Canis lupus PLSCR1 (Phospholipid scramblase) [A0A5F4CCM2]

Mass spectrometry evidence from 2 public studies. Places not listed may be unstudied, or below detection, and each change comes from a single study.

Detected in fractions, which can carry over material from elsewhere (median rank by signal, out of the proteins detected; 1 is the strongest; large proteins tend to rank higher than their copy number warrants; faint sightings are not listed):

ileum, mucus  rank 940 of 3100 (1 study)

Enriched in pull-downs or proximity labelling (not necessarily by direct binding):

Pals1-APEX2-EGFP with H2O2 (0 min) vs no-peroxide control, in streptavidin pull-downs of APEX2 proximity-labelled proteins from MDCK-II cells: quantified only in Pals1 0 min (n=3)
Pals1-APEX2-EGFP (0 min) vs NES-APEX2 control, in streptavidin pull-downs of APEX2 proximity-labelled proteins from MDCK-II cells: 4.6× (n=4)